== Ankyrin repeat domain-containing protein 17 (Ankrd17) in Rattus norvegicus ==

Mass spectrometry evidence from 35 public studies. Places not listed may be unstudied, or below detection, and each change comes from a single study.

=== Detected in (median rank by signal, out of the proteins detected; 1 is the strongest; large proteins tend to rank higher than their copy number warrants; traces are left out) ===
  bone marrow mesenchymal stromal cells [rank 1500 of 7300 (1 study)]
  heart primordium [rank 1600 of 7200 (1 study)]
  R28 cells [rank 1300 of 4200 (1 study)]
  primitive heart tube [rank 1800 of 7100 (1 study)]
  astrocytes [rank 1400 of 3700 (1 study)]
  oligodendrocyte precursor cells [rank 1400 of 3400 (1 study)]
  INS-1E cells [rank 2900 of 10000 (1 study)]
  PC12 cells [rank 1800 of 3600 (1 study)]
  hippocampus [rank 2800 of 8000 (3 studies, 2700 to 3800)]
  frontal cortex [rank 2600 of 6700 (1 study)]
  cardiomyocytes [rank 2300 of 4700 (2 studies, 2000 to 2600)]
  liver [rank 2200 of 4100 (3 studies, 780 to 4900)]
  lung [rank 3100 of 7600 (2 studies, 2900 to 3300)]
  Sertoli cells [rank 2500 of 4400 (1 study)]
  NR8383 cells [rank 3000 of 6000 (1 study)]
  left ventricle [rank 2900 of 5400 (1 study)]
  testis [rank 3000 of 5600 (1 study)]
  right ventricle [rank 3000 of 5300 (1 study)]
  INS-1 cells [rank 3000 of 5000 (1 study)]
  kidney [rank 3600 of 7300 (3 studies, 3100 to 5000)]
  cerebellar white matter [rank 3000 of 4900 (1 study)]
  cortical neurons [rank 3000 of 4700 (1 study)]
  right atrium [rank 3300 of 5700 (1 study)]
  cerebellum molecular layer [rank 3200 of 5100 (1 study)]
  spinal cord [rank 3700 of 6700 (2 studies, 3100 to 4300)]
  cultured neuronal cells [rank 3700 of 6300 (1 study)]
  left atrium [rank 3500 of 5600 (1 study)]
  neurointermediate lobe of pituitary [rank 4000 of 7400 (2 studies, 3800 to 4200)]
  heart [rank 4300 of 6700 (1 study)]

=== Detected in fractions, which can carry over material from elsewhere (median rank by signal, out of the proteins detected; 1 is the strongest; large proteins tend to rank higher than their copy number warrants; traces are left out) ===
  INS-1E cells, membranes [rank 2200 of 9300 (1 study)]

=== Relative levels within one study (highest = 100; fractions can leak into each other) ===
  fractions of INS-1E cells: membranes 100, whole 71, cytoplasm 67, nucleus 50

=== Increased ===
  hearts of young Sprague-Dawley rats, males and females pooled | doxorubicin vs saline | 1.8-fold (n=6)

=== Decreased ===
  rat INS-1E insulinoma cells | thapsigargin 200 nM (24 h) vs untreated | 1.3-fold (n=2)

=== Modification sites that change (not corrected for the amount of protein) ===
  S2156 phosphorylation (D4A0B4): differentiated rat L6 myotubes | thapsigargin vs untreated | 1.6-fold lower (n=4)
  S2322 phosphorylation (A0A0G2JVW3): kidney of Wistar rats | cyclosporine A (3 weeks) vs saline vehicle | 1.3-fold higher (n=4)